# Macaca mulatta XPNPEP1 – Xaa-Pro aminopeptidase 1

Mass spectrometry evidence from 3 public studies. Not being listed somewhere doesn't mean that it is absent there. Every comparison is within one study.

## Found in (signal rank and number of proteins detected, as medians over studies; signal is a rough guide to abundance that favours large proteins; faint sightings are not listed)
* seminal plasma [no. 340 of 1600 (1 study)]
* liver [no. 650 of 4900 (1 study)]
* pancreas [no. 940 of 5300 (1 study)]
* hippocampus [no. 1100 of 5800 (1 study)]
* duodenum [no. 1200 of 5900 (1 study)]
* frontal pole [no. 1300 of 6000 (1 study)]
* superior temporal gyrus [no. 1300 of 6000 (1 study)]
* supramarginal gyrus [no. 1500 of 6200 (1 study)]
* dorsolateral prefrontal cortex [no. 630 of 1100 (1 study)]
* hypothalamus [no. 1500 of 6100 (1 study)]
* fallopian tube [no. 1500 of 6400 (1 study)]
* kidney [no. 1600 of 5900 (1 study)]
* stomach [no. 1800 of 6600 (1 study)]
* adrenal gland [no. 1900 of 7100 (1 study)]
* entorhinal cortex [no. 860 of 1300 (1 study)]
* ileocecum [no. 1800 of 5300 (1 study)]
* cecum [no. 2100 of 6500 (1 study)]
* lung [no. 2100 of 6200 (1 study)]
* heart [no. 1600 of 3300 (1 study)]
* thyroid gland [no. 2000 of 5000 (1 study)]
* spleen [no. 2300 of 6400 (1 study)]
* femoral vein [no. 1700 of 3300 (1 study)]
* thymus [no. 2500 of 6800 (1 study)]
* aortic arch [no. 2100 of 4800 (1 study)]
* pituitary gland [no. 2700 of 7200 (1 study)]
* carotid artery [no. 2300 of 4500 (1 study)]
* uterus [no. 2400 of 4800 (1 study)]
* skin of back [no. 2800 of 5300 (1 study)]
* facial skin [no. 2300 of 3400 (1 study)]
* ovary [no. 2600 of 4400 (1 study)]
* femoral artery [no. 2400 of 3500 (1 study)]